# Actin-related protein 3 (Arp3) in Drosophila melanogaster

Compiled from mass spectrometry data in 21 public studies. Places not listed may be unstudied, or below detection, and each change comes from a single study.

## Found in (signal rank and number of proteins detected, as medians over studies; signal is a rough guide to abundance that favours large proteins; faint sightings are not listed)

* S2R+ cells: no. 380 of 4200 (1 study)
* preblastoderm embryo extract: no. 450 of 2500 (1 study)
* midgut: no. 500 of 1400 (3 studies, 330 to 800)
* S2 cells: no. 520 of 1400 (1 study)
* S2 cells (Drosophila melanogaster with Cricket paralysis virus): no. 530 of 1400 (1 study)
* head: no. 1000 of 4600 (4 studies, 570 to 1200)
* embryo: no. 740 of 1600 (1 study)
* whole body: no. 1300 of 4900 (2 studies, 1100 to 1600)
* testis: no. 1500 of 5700 (1 study)
* larva: no. 1800 of 5100 (2 studies, 980 to 2500)
* prepupa: no. 2200 of 6900 (1 study)
* female reproductive tract: no. 1100 of 1700 (1 study)

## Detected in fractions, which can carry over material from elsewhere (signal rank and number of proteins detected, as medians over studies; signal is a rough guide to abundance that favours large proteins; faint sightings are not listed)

* Kc167 cells, nucleus: no. 240 of 3600 (1 study)
* L2-4 cells, cytoplasm: no. 320 of 3300 (1 study)
* L2-4 cells, chromatin: no. 380 of 3400 (1 study)
* L2-4 cells, soluble nuclear extract: no. 460 of 3800 (1 study)
* L2-4 cells, membranes: no. 500 of 3900 (1 study)

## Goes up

* dissected guts of adult male Drosophila melanogaster | P. entomophila infection (6 h) vs uninfected | 2.2× (n=5)
* dissected guts of adult male Drosophila melanogaster | P. entomophila infection (16 h) vs uninfected | 2.6× (n=5)
* dissected guts of adult female Drosophila melanogaster | P. entomophila infection (16 h) vs uninfected | 3.7× (n=5)

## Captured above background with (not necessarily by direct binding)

* anti-Myc immunoprecipitates from Drosophila melanogaster S2 cells | Myc::Ecd wild-type pull-down vs mock | 3.2× (n=4)
* anti-Myc immunoprecipitates from Drosophila melanogaster S2 cells | Myc::Ecd del34 pull-down vs mock | 3.8× (n=4)
* anti-GFP pull-downs from salivary glands of third instar Drosophila melanogaster larvae | MIM-Emerald pull-down vs yw control pull-down | 3.8× (n=4)